**Splicing factor 45 (Rbm17) in Rattus norvegicus [Q6AY02]**

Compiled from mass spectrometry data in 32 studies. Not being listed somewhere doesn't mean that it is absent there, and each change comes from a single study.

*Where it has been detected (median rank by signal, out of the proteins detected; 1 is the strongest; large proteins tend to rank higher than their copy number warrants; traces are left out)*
• heart primordium — no. 830 of 7200 (1 study)
• primitive heart tube — no. 1000 of 7100 (1 study)
• R28 cells — no. 1100 of 4200 (1 study)
• INS-1 cells — no. 1200 of 5000 (1 study)
• atrial cardiomyocytes — no. 1300 of 4400 (1 study)
• INS-1E cells — no. 1600 of 6300 (2 studies, 680 to 2500)
• NR8383 cells — no. 1600 of 6000 (1 study)
• bone marrow mesenchymal stromal cells — no. 1900 of 7300 (1 study)
• cerebellum molecular layer — no. 1900 of 5100 (1 study)
• thymus — no. 1600 of 3800 (1 study)
• testis — no. 1900 of 4400 (2 studies, 1800 to 2000)
• astrocytes — no. 1800 of 3700 (1 study)
• cardiomyocytes — no. 2100 of 4700 (2 studies, 2000 to 2100)
• frontal cortex — no. 2500 of 6700 (1 study)
• hippocampus — no. 2900 of 8000 (3 studies, 2800 to 3400)
• cultured neuronal cells — no. 2600 of 6300 (1 study)
• cerebellar white matter — no. 2300 of 4900 (1 study)
• neurointermediate lobe of pituitary — no. 2900 of 7400 (2 studies, 1900 to 3900)
• RCS cells — no. 2000 of 3400 (1 study)
• kidney — no. 3100 of 7600 (2 studies, 2900 to 3300)
• spermatids — no. 2300 of 4200 (1 study)
• cortical neurons — no. 2500 of 4700 (1 study)
• kidney tubules — no. 2800 of 5900 (1 study)
• glomerulus — no. 2900 of 6200 (1 study)
• heart — no. 3000 of 6500 (2 studies, 2900 to 3200)
• submandibular gland — no. 2700 of 4700 (1 study)
• spermatocytes — no. 2600 of 4300 (1 study)
• PC12 cells — no. 2600 of 3900 (1 study)
• Sertoli cells — no. 2900 of 4400 (1 study)
• right atrium — no. 3500 of 5700 (1 study)
• left atrium — no. 3800 of 5600 (1 study)
• left ventricle — no. 3700 of 5400 (1 study)

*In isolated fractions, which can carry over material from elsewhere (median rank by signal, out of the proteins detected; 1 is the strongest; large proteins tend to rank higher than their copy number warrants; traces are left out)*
• INS-1E cells, nucleus — no. 480 of 9300 (1 study)

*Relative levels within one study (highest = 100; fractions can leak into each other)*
• testis 100, skeletal muscle 34, lung 33, kidney 28
• fractions of INS-1E cells: nucleus 100, whole 7, membranes 2, cytoplasm 2

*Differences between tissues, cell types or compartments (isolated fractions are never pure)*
• Rattus norvegicus INS-1E cells; cytoplasm vs total lysate: 4.7x lower (n=3)
• Rattus norvegicus INS-1E cells; membrane fraction vs total lysate: 3.9x lower (n=3)
• Rattus norvegicus INS-1E cells; nucleus vs total lysate: 13x higher (n=3)
• heart tissue of rats; right atrium vs right ventricle: 2x higher (n=3)
• Rattus norvegicus; testis vs kidney: 3.5x higher (n=4)